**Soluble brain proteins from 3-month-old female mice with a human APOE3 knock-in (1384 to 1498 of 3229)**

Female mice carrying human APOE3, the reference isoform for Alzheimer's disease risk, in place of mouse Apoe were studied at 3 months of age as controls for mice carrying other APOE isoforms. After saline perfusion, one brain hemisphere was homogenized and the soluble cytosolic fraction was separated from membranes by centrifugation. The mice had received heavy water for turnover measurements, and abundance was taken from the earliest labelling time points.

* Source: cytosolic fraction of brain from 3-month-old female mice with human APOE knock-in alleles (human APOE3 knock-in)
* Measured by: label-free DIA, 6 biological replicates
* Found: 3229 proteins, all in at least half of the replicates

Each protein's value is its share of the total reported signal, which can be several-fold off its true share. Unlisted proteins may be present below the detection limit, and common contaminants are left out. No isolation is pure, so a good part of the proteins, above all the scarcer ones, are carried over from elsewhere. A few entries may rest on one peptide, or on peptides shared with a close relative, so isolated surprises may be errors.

{"gene name": "Myo18a", "protein name": "Unconventional myosin-XVIIIa", "amount (ppm)": 85, "found in": "6/6", "usual location": "Golgi and cytoplasm"}
{"gene name": "Vdac3", "protein name": "Non-selective voltage-gated ion channel VDAC3", "amount (ppm)": 85, "found in": "6/6", "usual location": "mitochondrion and membrane"}
{"gene name": "Hapln1", "protein name": "Hyaluronan and proteoglycan link protein 1", "amount (ppm)": 85, "found in": "6/6", "usual location": "secreted and extracellular space"}
{"gene name": "Vps52", "protein name": "Vacuolar protein sorting-associated protein 52 homolog", "amount (ppm)": 85, "found in": "6/6", "usual location": "Golgi and endosome membrane"}
{"gene name": "Msra", "protein name": "Mitochondrial peptide methionine sulfoxide reductase", "amount (ppm)": 85, "found in": "6/6", "usual location": "mitochondrion and cytoplasm"}
{"gene name": "Trap1", "protein name": "Heat shock protein 75 kDa, mitochondrial", "amount (ppm)": 85, "found in": "6/6", "usual location": "mitochondrion"}
{"gene name": "Rab3b", "protein name": "Ras-related protein Rab-3B", "amount (ppm)": 85, "found in": "6/6", "usual location": "cell membrane and Golgi"}
{"gene name": "Camkk2", "protein name": "Calcium/calmodulin-dependent protein kinase kinase 2", "amount (ppm)": 85, "found in": "6/6", "usual location": "nucleus and cytoplasm"}
{"gene name": "Hkdc1", "protein name": "Hexokinase HKDC1", "amount (ppm)": 84, "found in": "3/6", "usual location": "cytoplasm and mitochondrion"}
{"gene name": "Alg2", "protein name": "Alpha-1,3/1,6-mannosyltransferase ALG2", "amount (ppm)": 84, "found in": "6/6", "usual location": "endoplasmic reticulum"}
{"gene name": "Sfpq", "protein name": "Splicing factor, proline- and glutamine-rich", "amount (ppm)": 84, "found in": "6/6", "usual location": "nucleus and cytoplasm"}
{"gene name": "Rpl30", "protein name": "Large ribosomal subunit protein eL30", "amount (ppm)": 84, "found in": "6/6", "usual location": "cytoplasm"}
{"gene name": "Gsn", "protein name": "Gelsolin", "amount (ppm)": 84, "found in": "6/6", "usual location": "cytoplasm and cytoskeleton"}
{"gene name": "Prxl2b", "protein name": "Prostamide/prostaglandin F synthase", "amount (ppm)": 84, "found in": "6/6", "usual location": "cytoplasm and cytosol"}
{"gene name": "Ubxn1", "protein name": "UBX domain-containing protein 1", "amount (ppm)": 84, "found in": "6/6", "usual location": "cytoplasm"}
{"gene name": "Coasy", "protein name": "Bifunctional coenzyme A synthase", "amount (ppm)": 84, "found in": "6/6", "usual location": "cytoplasm and mitochondrion"}
{"gene name": "Syn3", "protein name": "Synapsin-3", "amount (ppm)": 84, "found in": "6/6", "usual location": "cytoplasmic vesicle and secretory vesicle"}
{"gene name": "Vdac2", "protein name": "Non-selective voltage-gated ion channel VDAC2", "amount (ppm)": 84, "found in": "6/6", "usual location": "mitochondrion and membrane"}
{"gene name": "Asl", "protein name": "Argininosuccinate lyase", "amount (ppm)": 84, "found in": "6/6", "usual location": ""}
{"gene name": "Pycr3", "protein name": "Pyrroline-5-carboxylate reductase 3", "amount (ppm)": 83, "found in": "6/6", "usual location": "cytoplasm"}
{"gene name": "Ank1", "protein name": "Ankyrin-1", "amount (ppm)": 83, "found in": "6/6", "usual location": "cytoplasm and cytoskeleton"}
{"gene name": "Impdh2", "protein name": "Inosine-5'-monophosphate dehydrogenase 2", "amount (ppm)": 83, "found in": "6/6", "usual location": "cytoplasm and nucleus"}
{"gene name": "Sec22b", "protein name": "Vesicle-trafficking protein SEC22b", "amount (ppm)": 83, "found in": "6/6", "usual location": "endoplasmic reticulum and Golgi"}
{"gene name": "Scg2", "protein name": "Secretogranin-2", "amount (ppm)": 83, "found in": "6/6", "usual location": "secreted"}
{"gene name": "Pbdc1", "protein name": "Protein PBDC1", "amount (ppm)": 83, "found in": "3/6", "usual location": ""}
{"gene name": "Ap1s1", "protein name": "AP-1 complex subunit sigma-1A", "amount (ppm)": 83, "found in": "6/6", "usual location": "Golgi and cytoplasmic vesicle membrane"}
{"gene name": "Sf1", "protein name": "Splicing factor 1", "amount (ppm)": 83, "found in": "6/6", "usual location": "nucleus"}
{"gene name": "Elavl3", "protein name": "ELAV-like protein 3", "amount (ppm)": 82, "found in": "6/6", "usual location": ""}
{"gene name": "Rpl8", "protein name": "Large ribosomal subunit protein uL2", "amount (ppm)": 82, "found in": "6/6", "usual location": "cytoplasm"}
{"gene name": "Numbl", "protein name": "Numb-like protein", "amount (ppm)": 82, "found in": "6/6", "usual location": "cytoplasm"}
{"gene name": "Rab5c", "protein name": "Ras-related protein Rab-5C", "amount (ppm)": 82, "found in": "6/6", "usual location": "cell membrane and early endosome membrane"}
{"gene name": "Acaa1a", "protein name": "3-ketoacyl-CoA thiolase A, peroxisomal", "amount (ppm)": 82, "found in": "6/6", "usual location": "peroxisome"}
{"gene name": "Ttc1", "protein name": "Tetratricopeptide repeat protein 1", "amount (ppm)": 82, "found in": "6/6", "usual location": ""}
{"gene name": "Suclg2", "protein name": "Succinate--CoA ligase [GDP-forming] subunit beta, mitochondrial", "amount (ppm)": 82, "found in": "6/6", "usual location": "mitochondrion"}
{"gene name": "Klc2", "protein name": "Kinesin light chain 2", "amount (ppm)": 82, "found in": "6/6", "usual location": "cytoplasm and cytoskeleton"}
{"gene name": "Tomm34", "protein name": "Mitochondrial import receptor subunit TOM34", "amount (ppm)": 82, "found in": "6/6", "usual location": "cytoplasm and mitochondrion"}
{"gene name": "Chmp7", "protein name": "Charged multivesicular body protein 7", "amount (ppm)": 82, "found in": "6/6", "usual location": "cytoplasm and nucleus"}
{"gene name": "Pde6d", "protein name": "Retinal rod rhodopsin-sensitive cGMP 3',5'-cyclic phosphodiesterase subunit delta", "amount (ppm)": 82, "found in": "6/6", "usual location": "cytoplasm and cytosol"}
{"gene name": "Scamp3", "protein name": "Secretory carrier-associated membrane protein 3", "amount (ppm)": 82, "found in": "6/6", "usual location": "membrane"}
{"gene name": "Serbp1", "protein name": "SERPINE1 mRNA-binding protein 1", "amount (ppm)": 82, "found in": "6/6", "usual location": "cytoplasm and nucleus"}
{"gene name": "Cds2", "protein name": "Phosphatidate cytidylyltransferase 2", "amount (ppm)": 82, "found in": "6/6", "usual location": "endoplasmic reticulum"}
{"gene name": "Gnpda2", "protein name": "Glucosamine-6-phosphate deaminase 2", "amount (ppm)": 82, "found in": "6/6", "usual location": "cytoplasm"}
{"gene name": "Galk2", "protein name": "N-acetylgalactosamine kinase", "amount (ppm)": 81, "found in": "6/6", "usual location": ""}
{"gene name": "Tagln2", "protein name": "Transgelin-2", "amount (ppm)": 81, "found in": "6/6", "usual location": ""}
{"gene name": "Prpsap1", "protein name": "Phosphoribosyl pyrophosphate synthase-associated protein 1", "amount (ppm)": 81, "found in": "6/6", "usual location": ""}
{"gene name": "Acads", "protein name": "Short-chain specific acyl-CoA dehydrogenase, mitochondrial", "amount (ppm)": 81, "found in": "6/6", "usual location": "mitochondrion"}
{"gene name": "Stk39", "protein name": "STE20/SPS1-related proline-alanine-rich protein kinase", "amount (ppm)": 81, "found in": "6/6", "usual location": "cytoplasm and nucleus"}
{"gene name": "Rabggtb", "protein name": "Geranylgeranyl transferase type-2 subunit beta", "amount (ppm)": 81, "found in": "6/6", "usual location": ""}
{"gene name": "Vps51", "protein name": "Vacuolar protein sorting-associated protein 51 homolog", "amount (ppm)": 81, "found in": "6/6", "usual location": "Golgi and recycling endosome"}
{"gene name": "Arf4", "protein name": "ADP-ribosylation factor 4", "amount (ppm)": 81, "found in": "6/6", "usual location": "Golgi and membrane"}
{"gene name": "Rapgef2", "protein name": "Rap guanine nucleotide exchange factor 2", "amount (ppm)": 81, "found in": "6/6", "usual location": "cytoplasm and perinuclear region"}
{"gene name": "Rnf14", "protein name": "E3 ubiquitin-protein ligase RNF14", "amount (ppm)": 80, "found in": "6/6", "usual location": "cytoplasm and nucleus"}
{"gene name": "Pitpnm1", "protein name": "Membrane-associated phosphatidylinositol transfer protein 1", "amount (ppm)": 80, "found in": "6/6", "usual location": "cytoplasm and Golgi"}
{"gene name": "Lin7c", "protein name": "Protein lin-7 homolog C", "amount (ppm)": 80, "found in": "6/6", "usual location": "cell membrane and basolateral cell membrane"}
{"gene name": "Armc8", "protein name": "Armadillo repeat-containing protein 8", "amount (ppm)": 80, "found in": "6/6", "usual location": "nucleus and cytoplasm"}
{"gene name": "Pdk3", "protein name": "[Pyruvate dehydrogenase (acetyl-transferring)] kinase isozyme 3, mitochondrial", "amount (ppm)": 80, "found in": "6/6", "usual location": "mitochondrion"}
{"gene name": "Caprin1", "protein name": "Caprin-1", "amount (ppm)": 80, "found in": "6/6", "usual location": "cytoplasm and cytoplasmic ribonucleoprotein granule"}
{"gene name": "Pmm1", "protein name": "Phosphomannomutase 1", "amount (ppm)": 80, "found in": "6/6", "usual location": "cytoplasm"}
{"gene name": "Gamt", "protein name": "Guanidinoacetate N-methyltransferase", "amount (ppm)": 79, "found in": "6/6", "usual location": "cell projection and microvillus"}
{"gene name": "Padi2", "protein name": "Protein-arginine deiminase type-2", "amount (ppm)": 79, "found in": "6/6", "usual location": "cytoplasm"}
{"gene name": "Ptk2", "protein name": "Focal adhesion kinase 1", "amount (ppm)": 79, "found in": "6/6", "usual location": "cell junction and focal adhesion"}
{"gene name": "Rragc", "protein name": "Ras-related GTP-binding protein C", "amount (ppm)": 79, "found in": "6/6", "usual location": "cytoplasm and nucleus"}
{"gene name": "Anp32e", "protein name": "Acidic leucine-rich nuclear phosphoprotein 32 family member E", "amount (ppm)": 79, "found in": "6/6", "usual location": "cytoplasm and nucleus"}
{"gene name": "Pde2a", "protein name": "cGMP-dependent 3',5'-cyclic phosphodiesterase", "amount (ppm)": 79, "found in": "6/6", "usual location": "cytoplasm and mitochondrion"}
{"gene name": "Smyd5", "protein name": "Protein-lysine N-trimethyltransferase SMYD5", "amount (ppm)": 79, "found in": "6/6", "usual location": "cytoplasm"}
{"gene name": "C1qa", "protein name": "Complement C1q subcomponent subunit A", "amount (ppm)": 79, "found in": "6/6", "usual location": "secreted and cell surface"}
{"gene name": "Plcg1", "protein name": "1-phosphatidylinositol 4,5-bisphosphate phosphodiesterase gamma-1", "amount (ppm)": 79, "found in": "6/6", "usual location": "cell projection and lamellipodium"}
{"gene name": "Gyg1", "protein name": "Glycogenin-1", "amount (ppm)": 79, "found in": "6/6", "usual location": "cytoplasm and nucleus"}
{"gene name": "Sh3gl1", "protein name": "Endophilin-A2", "amount (ppm)": 79, "found in": "6/6", "usual location": "cytoplasm and early endosome membrane"}
{"gene name": "Dnaja1", "protein name": "DnaJ homolog subfamily A member 1", "amount (ppm)": 79, "found in": "6/6", "usual location": "membrane and cytoplasm"}
{"gene name": "Erlin2", "protein name": "Erlin-2", "amount (ppm)": 79, "found in": "6/6", "usual location": "endoplasmic reticulum"}
{"gene name": "Ethe1", "protein name": "Persulfide dioxygenase ETHE1, mitochondrial", "amount (ppm)": 78, "found in": "6/6", "usual location": "cytoplasm and nucleus"}
{"gene name": "Snx5", "protein name": "Sorting nexin-5", "amount (ppm)": 78, "found in": "6/6", "usual location": "endosome and early endosome"}
{"gene name": "Plin3", "protein name": "Perilipin-3", "amount (ppm)": 78, "found in": "6/6", "usual location": "lipid droplet and endosome membrane"}
{"gene name": "Mov10", "protein name": "Putative helicase MOV-10", "amount (ppm)": 78, "found in": "3/6", "usual location": "cytoplasm and p-body"}
{"gene name": "Usp46", "protein name": "Ubiquitin carboxyl-terminal hydrolase 46", "amount (ppm)": 78, "found in": "6/6", "usual location": "cytoplasm"}
{"gene name": "Dhx9", "protein name": "ATP-dependent RNA helicase A", "amount (ppm)": 78, "found in": "6/6", "usual location": "nucleus and nucleoplasm"}
{"gene name": "Snta1", "protein name": "Alpha-1-syntrophin", "amount (ppm)": 78, "found in": "6/6", "usual location": "cell membrane and sarcolemma"}
{"gene name": "Cplx2", "protein name": "Complexin-2", "amount (ppm)": 78, "found in": "6/6", "usual location": "cytoplasm and cytosol"}
{"gene name": "Uba2", "protein name": "SUMO-activating enzyme subunit 2", "amount (ppm)": 78, "found in": "6/6", "usual location": "cytoplasm and nucleus"}
{"gene name": "Wdr47", "protein name": "WD repeat-containing protein 47", "amount (ppm)": 78, "found in": "6/6", "usual location": "cytoplasm and cytoskeleton"}
{"gene name": "Eif3e", "protein name": "Eukaryotic translation initiation factor 3 subunit E", "amount (ppm)": 78, "found in": "6/6", "usual location": "cytoplasm and nucleus"}
{"gene name": "Actr10", "protein name": "Actin-related protein 10", "amount (ppm)": 78, "found in": "6/6", "usual location": "cytoplasm and cytoskeleton"}
{"gene name": "Cadm4", "protein name": "Cell adhesion molecule 4", "amount (ppm)": 77, "found in": "6/6", "usual location": "membrane"}
{"gene name": "Ggps1", "protein name": "Geranylgeranyl pyrophosphate synthase", "amount (ppm)": 77, "found in": "6/6", "usual location": "cytoplasm and perinuclear region"}
{"gene name": "Gripap1", "protein name": "GRIP1-associated protein 1", "amount (ppm)": 77, "found in": "6/6", "usual location": "early endosome membrane and recycling endosome membrane"}
{"gene name": "Hace1", "protein name": "E3 ubiquitin-protein ligase HACE1", "amount (ppm)": 77, "found in": "6/6", "usual location": "Golgi and cytoplasm"}
{"gene name": "Mapre1", "protein name": "Microtubule-associated protein RP/EB family member 1", "amount (ppm)": 77, "found in": "6/6", "usual location": "cytoplasm and cytoskeleton"}
{"gene name": "Slc25a22", "protein name": "Mitochondrial glutamate carrier 1", "amount (ppm)": 77, "found in": "6/6", "usual location": "mitochondrion"}
{"gene name": "Gorasp2", "protein name": "Golgi reassembly-stacking protein 2", "amount (ppm)": 77, "found in": "6/6", "usual location": "Golgi and endoplasmic reticulum"}
{"gene name": "Arsb", "protein name": "Arylsulfatase B", "amount (ppm)": 77, "found in": "6/6", "usual location": "lysosome and cell surface"}
{"gene name": "Babam1", "protein name": "BRISC and BRCA1-A complex member 1", "amount (ppm)": 77, "found in": "6/6", "usual location": "cytoplasm and nucleus"}
{"gene name": "Glrx5", "protein name": "Glutaredoxin-related protein 5, mitochondrial", "amount (ppm)": 77, "found in": "6/6", "usual location": "mitochondrion"}
{"gene name": "Hcfc1", "protein name": "Host cell factor 1", "amount (ppm)": 77, "found in": "6/6", "usual location": "nucleus and cytoplasm"}
{"gene name": "Eif6", "protein name": "Eukaryotic translation initiation factor 6", "amount (ppm)": 77, "found in": "6/6", "usual location": "cytoplasm and nucleus"}
{"gene name": "Fam120c", "protein name": "Constitutive coactivator of PPAR-gamma-like protein 2", "amount (ppm)": 77, "found in": "3/6", "usual location": ""}
{"gene name": "Decr1", "protein name": "2,4-dienoyl-CoA reductase [(3E)-enoyl-CoA-producing], mitochondrial", "amount (ppm)": 77, "found in": "6/6", "usual location": "mitochondrion"}
{"gene name": "Stx7", "protein name": "Syntaxin-7", "amount (ppm)": 76, "found in": "6/6", "usual location": "early endosome membrane"}
{"gene name": "Ryr2", "protein name": "Ryanodine receptor 2", "amount (ppm)": 76, "found in": "6/6", "usual location": "sarcoplasmic reticulum membrane"}
{"gene name": "Pitpnc1", "protein name": "Cytoplasmic phosphatidylinositol transfer protein 1", "amount (ppm)": 76, "found in": "6/6", "usual location": "cytoplasm and nucleus"}
{"gene name": "Nme3", "protein name": "Nucleoside diphosphate kinase 3", "amount (ppm)": 76, "found in": "6/6", "usual location": "mitochondrion and cytoplasm"}
{"gene name": "Hook3", "protein name": "Protein Hook homolog 3", "amount (ppm)": 76, "found in": "6/6", "usual location": "cytoplasm and cytoskeleton"}
{"gene name": "Acta1", "protein name": "Actin, alpha skeletal muscle", "amount (ppm)": 76, "found in": "6/6", "usual location": "cytoplasm and cytoskeleton"}
{"gene name": "Arcn1", "protein name": "Coatomer subunit delta", "amount (ppm)": 76, "found in": "6/6", "usual location": "cytoplasm and Golgi"}
{"gene name": "Rhog", "protein name": "Rho-related GTP-binding protein RhoG", "amount (ppm)": 75, "found in": "6/6", "usual location": "cell membrane"}
{"gene name": "Clu", "protein name": "Clusterin", "amount (ppm)": 75, "found in": "6/6", "usual location": "secreted and nucleus"}
{"gene name": "Man2c1", "protein name": "Alpha-mannosidase 2C1", "amount (ppm)": 75, "found in": "6/6", "usual location": "cytoplasm"}
{"gene name": "Arfgef1", "protein name": "Brefeldin A-inhibited guanine nucleotide-exchange protein 1", "amount (ppm)": 75, "found in": "6/6", "usual location": "cytoplasm and perinuclear region"}
{"gene name": "Api5", "protein name": "Apoptosis inhibitor 5", "amount (ppm)": 75, "found in": "6/6", "usual location": "nucleus and cytoplasm"}
{"gene name": "Mtap", "protein name": "S-methyl-5'-thioadenosine phosphorylase", "amount (ppm)": 75, "found in": "6/6", "usual location": "cytoplasm and nucleus"}
{"gene name": "Eif3g", "protein name": "Eukaryotic translation initiation factor 3 subunit G", "amount (ppm)": 75, "found in": "6/6", "usual location": "cytoplasm and nucleus"}
{"gene name": "Rps21", "protein name": "Small ribosomal subunit protein eS21", "amount (ppm)": 75, "found in": "6/6", "usual location": "cytoplasm and cytosol"}
{"gene name": "Nln", "protein name": "Neurolysin, mitochondrial", "amount (ppm)": 75, "found in": "6/6", "usual location": "mitochondrion and cytoplasm"}
{"gene name": "Nudt2", "protein name": "Bis(5'-nucleosyl)-tetraphosphatase [asymmetrical]", "amount (ppm)": 75, "found in": "6/6", "usual location": ""}
{"gene name": "Cdc42ep4", "protein name": "Cdc42 effector protein 4", "amount (ppm)": 75, "found in": "6/6", "usual location": "endomembrane system and cytoplasm"}